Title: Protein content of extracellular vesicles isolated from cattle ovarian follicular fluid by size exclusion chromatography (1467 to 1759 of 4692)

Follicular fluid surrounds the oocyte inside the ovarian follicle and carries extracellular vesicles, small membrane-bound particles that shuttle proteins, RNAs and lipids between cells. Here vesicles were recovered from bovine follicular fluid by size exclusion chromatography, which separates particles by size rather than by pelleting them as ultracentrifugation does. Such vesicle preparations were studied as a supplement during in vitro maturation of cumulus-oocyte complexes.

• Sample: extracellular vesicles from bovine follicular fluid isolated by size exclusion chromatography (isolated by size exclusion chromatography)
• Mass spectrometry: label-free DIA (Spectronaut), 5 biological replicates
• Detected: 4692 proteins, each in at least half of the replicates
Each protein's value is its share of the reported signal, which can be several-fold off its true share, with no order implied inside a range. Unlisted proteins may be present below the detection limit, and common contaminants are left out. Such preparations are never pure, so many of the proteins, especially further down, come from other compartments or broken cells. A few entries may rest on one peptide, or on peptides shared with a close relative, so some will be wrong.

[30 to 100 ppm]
A0A4W2F8B1 (Interleukin 17D); A0A4W2GU31 (ATP synthase subunit e, mitochondrial); A0A4W2H517 (CMP/dCMP-type deaminase domain-containing protein); A0A4W2HCL3 (Ig-like domain-containing protein); A0A4W2I7F4 (VWFA domain-containing protein); ABHD14A (Abhydrolase domain containing 14A); AGO2 (Protein argonaute-2); AKR1A1 (Aldo-keto reductase family 1 member A1); ANGPTL2 (Angiopoietin like 2); ANKRD2 (Ankyrin repeat domain 2); ANTXR2 (Anthrax toxin receptor); AP1G1 (AP-1 complex subunit gamma); APCS (Pentraxin family member); AQR (RNA helicase aquarius); ARFGEF2 (ADP ribosylation factor guanine nucleotide exchange factor 2); ARHGEF39 (Rho guanine nucleotide exchange factor 39).
ARL1 (ADP ribosylation factor like GTPase 1); ARL2 (ADP-ribosylation factor-like protein 2); ASPN (Asporin); ATM (Serine-protein kinase ATM); ATP5F1B (ATP synthase subunit beta); ATP6V1F (V-type proton ATPase subunit F); B3GALT6 (Hexosyltransferase); BANF1 (Barrier to autointegration factor 1); BAZ1B (Bromodomain adjacent to zinc finger domain 1B); BTF3 (Transcription factor BTF3); C1orf198 (Chromosome 1 open reading frame 198); C7H19orf25 (Chromosome 7 C19orf25 homolog); CACHD1 (Cache domain containing 1); CAP1 (Adenylyl cyclase-associated protein); CARHSP1 (Calcium regulated heat stable protein 1); CASK (Calcium/calmodulin dependent serine protein kinase).
CCAR1 (Cell division cycle and apoptosis regulator 1); CDH1 (Cadherin 1); CENPV (Centromere protein V); CEP55 (Centrosomal protein 55); CHMP2A (Charged multivesicular body protein 2A); CHMP5 (Charged multivesicular body protein 5); CHRDL1 (Chordin like 1); CLCC1 (Chloride channel CLIC-like protein 1); CMAS (N-acylneuraminate cytidylyltransferase); COL4A1 (Collagen type IV alpha 1 chain); COLEC11 (Collectin subfamily member 11); COMMD2 (COMM domain containing 2); COPS4 (COP9 signalosome subunit 4); CSDE1 (Cold shock domain containing E1); CSNK1A1 (Casein kinase 1 alpha 1); CSNK2A1 (Casein kinase 2 alpha 1).
CSRP2 (Cysteine and glycine rich protein 2); CTSC (Dipeptidyl peptidase 1); CTSF (Cathepsin F); CXADR (CXADR Ig-like cell adhesion molecule); DAGLB (sn-1-specific diacylglycerol lipase); DCAF5 (DDB1 and CUL4 associated factor 5); DCTN4 (Dynactin subunit 4); DDX21 (RNA helicase); DERL2 (Derlin); DMXL1 (Dmx like 1); DNAJC3 (DnaJ heat shock protein family (Hsp40) member C3); DOCK7 (Dedicator of cytokinesis 7); DRG2 (Developmentally regulated GTP binding protein 2); DSC2 (Desmocollin 1); DTYMK (dTMP kinase); DYNLRB1 (Dynein light chain roadblock).
ECM2 (Extracellular matrix protein 2); EIF2A (Eukaryotic translation initiation factor 2A); EIF2B5 (eIF-2B GDP-GTP exchange factor subunit epsilon); EIF2S3 (protein-synthesizing GTPase); EIF3K (Eukaryotic translation initiation factor 3 subunit K); EIF4H (Eukaryotic translation initiation factor 4H); EIF5A (Eukaryotic translation initiation factor 5A); EIF6 (Eukaryotic translation initiation factor 6); EIPR1 (EARP and GARP complex-interacting protein 1); EMD (Emerin); EME2 (Cytosolic Fe-S cluster assembly factor NUBP2); ENTPD6 (Ectonucleoside triphosphate diphosphohydrolase 6); EPB41L2 (Erythrocyte membrane protein band 4.1 like 2); EPHX1 (Epoxide hydrolase); EPS15L1 (Epidermal growth factor receptor pathway substrate 15 like 1); EXOC2 (Exocyst complex component 2).
EXT2 (Exostosin glycosyltransferase 2); F11R (Junctional adhesion molecule A); FAIM (Fas apoptotic inhibitory molecule); FAM234B (Family with sequence similarity 234 member B); FAM98A (Family with sequence similarity 98 member A); FARP1 (FERM, ARH/RhoGEF and pleckstrin domain protein 1); FAS (Tumor necrosis factor receptor superfamily member 6); FAU (FAU ubiquitin like and ribosomal protein S30 fusion); FBXW8 (F-box and WD repeat domain containing 8); FCGBP (Fc fragment of IgG binding protein); FKBP1A (peptidylprolyl isomerase); FNTA (Farnesyltransferase, CAAX box, alpha); FOCAD (Focadhesin); FSCN1 (Fascin); GARS1 (Glycine--tRNA ligase); GART (Trifunctional purine biosynthetic protein adenosine-3).
GEMIN2 (Gem-associated protein 2); GFPT1 (glutamine--fructose-6-phosphate transaminase (isomerizing)); GMPPA (GDP-mannose pyrophosphorylase A); GMPR2 (GMP reductase); GNB4 (G protein subunit beta 4); GOLIM4 (Golgi integral membrane protein 4); GPX4 (Glutathione peroxidase); GRB14 (Growth factor receptor bound protein 14); GULP1 (GULP PTB domain containing engulfment adaptor 1); GYG1 (Glycogenin 1); HEXB (Beta-hexosaminidase); HIP1 (Huntingtin interacting protein 1); HMOX1 (heme oxygenase (biliverdin-producing)); HNRNPF (Heterogeneous nuclear ribonucleoprotein F); HSD17B11 (Hydroxysteroid 17-beta dehydrogenase 13); IFT122 (Intraflagellar transport 122).
IGFBP5 (Insulin-like growth factor-binding protein 5); IGSF11 (Immunoglobulin superfamily member 11); ILKAP (ILK associated serine/threonine phosphatase); INPPL1 (Phosphatidylinositol 3,4,5-trisphosphate 5-phosphatase 2); IPO7 (Importin 7); ISG15 (ISG15 ubiquitin like modifier); JAM2 (Junctional adhesion molecule 2); KCTD11 (Potassium channel tetramerization domain containing 11); KCTD12 (Potassium channel tetramerization domain containing 12); KIAA2013 (KIAA2013 ortholog); KIF21B (Kinesin family member 21B); KLC4 (Kinesin light chain); KPNA1 (Karyopherin subunit alpha 1); LAMB1 (Laminin subunit beta 1); LARGE1 (LARGE xylosyl- and glucuronyltransferase 1); LARP7 (La-related protein 7).
LCMT1 (Leucine carboxyl methyltransferase 1); LIPC (Hepatic triacylglycerol lipase); LMNB1 (Lamin B1); LOC113879686 (Cytochrome c oxidase subunit 5A, mitochondrial); LOC113881728 (BoLa class II histocompatibility antigen, DQB*0101 beta chain); LOC113882234 (BOLA class I histocompatibility antigen, alpha chain BL3-7-like); LOC113894103 (Alcohol dehydrogenase 1C (class I), gamma polypeptide); LOC113898549 (UL16-binding protein 3-like); LOC113900915 (Potassium voltage-gated channel interacting protein 3); LOC113901792 (Beta-lactoglobulin); LOC113905486 (Nuclear transport factor 2); LRRC8A (Leucine rich repeat containing 8 VRAC subunit A); LSM6 (LSM6 homolog, U6 small nuclear RNA and mRNA degradation associated); LYPLA1 (palmitoyl-protein hydrolase); MAGED1 (Melanoma-associated antigen D4); MAN1A2 (alpha-1,2-Mannosidase).
MAP3K5 (mitogen-activated protein kinase kinase kinase); MAP4 (Microtubule-associated protein); MAPK1 (Mitogen-activated protein kinase); MAPRE1 (Microtubule associated protein RP/EB family member 1); METTL26 (Methyltransferase like 26); MMS19 (MMS19 nucleotide excision repair protein); MOV10 (RNA helicase); MRTO4 (Ribosome assembly factor mrt4); MSH2 (DNA mismatch repair protein); MSMO1 (Methylsterol monooxygenase 1); MTA1 (Metastasis associated 1); MTARC1 (Mitochondrial amidoxime reducing component 2); MTOR (Serine/threonine-protein kinase mTOR); MVK (Mevalonate kinase); MX1 (MX dynamin like GTPase 1); MYADM (Myeloid associated differentiation marker).
MYO5A (Myosin VA); MZT2B (Mitotic spindle organizing protein 2B); NAA50 (N(alpha)-acetyltransferase 50, NatE catalytic subunit); NAALAD2 (N-acetylated alpha-linked acidic dipeptidase 2); NAP1L4 (Nucleosome assembly protein 1 like 4); NCAPD2 (Condensin complex subunit 1); NCK1 (Cytoplasmic protein); NID1 (Nidogen 1); NINJ1 (Ninjurin 1); NMI (N-myc and STAT interactor); NMT1 (Glycylpeptide N-tetradecanoyltransferase); NUP93 (Nuclear pore complex protein Nup93); OBSL1 (Obscurin like cytoskeletal adaptor 1); OLFML2B (Olfactomedin like 2B); OLFML3 (Olfactomedin like 3); PACSIN2 (Protein kinase C and casein kinase substrate in neurons 2).
PAK4 (non-specific serine/threonine protein kinase); PALM2AKAP2 (A-kinase anchoring protein 2); PCNA (Proliferating cell nuclear antigen); PCYOX1 (Prenylcysteine oxidase 1); PDCD6 (Programmed cell death 6); PFDN1 (Prefoldin subunit 1); PGAM5 (PGAM family member 5, mitochondrial serine/threonine protein phosphatase); PGM1 (Phosphoglucomutase 1); PHF8 (PHD finger protein 8); PIP4K2A (Phosphatidylinositol-5-phosphate 4-kinase type 2 alpha); PKDCC (Protein kinase domain containing, cytoplasmic); PLCD1 (Phosphoinositide phospholipase C); PLEC (Plectin); PLPPR1 (Phospholipid phosphatase related 1); PMM2 (Phosphomannomutase); POFUT1 (GDP-fucose protein O-fucosyltransferase 1).
POLR1C (DNA-directed RNA polymerases I and III subunit RPAC1); POLR2B (DNA-directed RNA polymerase subunit beta); PPARD (Peroxisome proliferator activated receptor delta); PPAT (Amidophosphoribosyltransferase); PPIC (Peptidyl-prolyl cis-trans isomerase); PRPF4 (Pre-mRNA processing factor 4); PRUNE1 (Prune exopolyphosphatase 1); PSAP (Prosaposin); PSENEN (Gamma-secretase subunit PEN-2); PSMA6 (Proteasome subunit alpha type); PSMD4 (26S proteasome non-ATPase regulatory subunit 4); PSME1 (Proteasome activator subunit 1); PTGES2 (Prostaglandin E synthase 2); PURB (Purine rich element binding protein B); PWP1 (PWP1 homolog, endonuclein); QDPR (Quinoid dihydropteridine reductase).
RAB1A (RAB1A, member RAS oncogene family); RAB4B (Ras-related protein Rab-4); RAB6B (RAB6B, member RAS oncogene family); RABL6 (Coiled-coil domain containing 183); RALBP1 (RalA binding protein 1); RANBP1 (RAN binding protein 1); RAP2C (Ras-related protein Rap-2); RARRES2 (Retinoic acid receptor responder protein 2); RBM22 (Pre-mRNA-splicing factor RBM22); REEP5 (Receptor expression-enhancing protein); RETREG3 (Reticulophagy regulator family member 3); RNF103 (Charged multivesicular body protein 3); RNMT (mRNA cap guanine-N7 methyltransferase); RPA1 (Replication protein A subunit); RPA2 (Replication protein A2); RPA3 (Replication protein A3).
RRAS (RAS related); RUSF1 (Chromosome 25 C16orf58 homolog); S100A10 (Protein S100-A10); SBDS (Ribosome maturation protein SBDS); SCAMP2 (Secretory carrier-associated membrane protein); SEC24A (SEC24 homolog A, COPII coat complex component); SEL1L (SEL1L adaptor subunit of ERAD E3 ubiquitin ligase); SEMA4F (Ssemaphorin 4F); SF3A2 (Splicing factor 3a subunit 2); SFT2D3 (Vesicle transport protein); SGPL1 (Sphingosine-1-phosphate lyase 1); SLAIN2 (SLAIN motif family member 2); SLC12A6 (Solute carrier family 12 member 6); SLC33A1 (Solute carrier family 33 member 1); SLC39A10 (Solute carrier family 39 member 10); SLC5A6 (Solute carrier family 5 member 6).
SLC9A3R1 (Na(+)/H(+) exchange regulatory cofactor NHE-RF); SMARCB1 (SWI/SNF-related matrix-associated actin-dependent regulator of chromatin subfamily B member 1); SNF8 (Vacuolar-sorting protein SNF8); SNRNP40 (Small nuclear ribonucleoprotein U5 subunit 40); SNRPB (Small nuclear ribonucleoprotein-associated protein); SNX2 (Sorting nexin-2); SPCS3 (Signal peptidase complex subunit 3); SRC (Tyrosine-protein kinase); SRP19 (Signal recognition particle 19 kDa protein); SRSF1 (Serine/arginine-rich splicing factor 1); SSR3 (Translocon-associated protein subunit gamma); STARD3NL (STARD3 N-terminal like); STX10 (Syntaxin 10); SUCLG1 (Succinate--CoA ligase); TAGLN2 (Transgelin); TAX1BP3 (Tax1-binding protein 3).
THOC3 (THO complex 3); THOC6 (THO complex 6); THRAP3 (Thyroid hormone receptor associated protein 3); TIAL1 (TIA1 cytotoxic granule associated RNA binding protein like 1); TOM1L1 (Target of myb1 like 1 membrane trafficking protein); TOR1B (Torsin); TRANK1 (Tetratricopeptide repeat and ankyrin repeat containing 1); TRAPPC2L (Trafficking protein particle complex subunit 2-like protein); TSG101 (Tumor susceptibility 101); TTC37 (Tetratricopeptide repeat domain 37); TTC38 (Tetratricopeptide repeat protein 38); TTLL12 (Tubulin tyrosine ligase like 12); TTYH1 (Protein tweety homolog); TUBGCP4 (Gamma-tubulin complex component); TXNDC5 (Eukaryotic translation elongation factor 1 epsilon 1); UBXN1 (UBX domain protein 1).
UCHL1 (Ubiquitin carboxyl-terminal hydrolase); UCK2 (Uridine-cytidine kinase); UMPS (Uridine 5'-monophosphate synthase); UPRT (Uracil phosphoribosyltransferase homolog); VAMP4 (Vesicle associated membrane protein 4); VAPA (VAMP associated protein A); VCAM1 (Vascular cell adhesion protein 1-like); VPS11 (Vacuolar protein sorting-associated protein 11 homolog); VPS16 (Vacuolar protein sorting-associated protein 16 homolog); VPS45 (Vacuolar protein sorting 45 homolog); VPS52 (Vacuolar protein sorting-associated protein 52 homolog); VSIR (V-set immunoregulatory receptor); WARS1 (Tryptophan--tRNA ligase, cytoplasmic); WASHC5 (WASH complex subunit 5); WDR18 (WD repeat-containing protein 18); XRCC1 (X-ray repair cross complementing 1).
XRCC6 (X-ray repair cross complementing 6); YARS1 (Tyrosine--tRNA ligase); YBX3 (Y-box binding protein 3); YIF1A (Protein YIF1); ZDHHC17 (Palmitoyltransferase).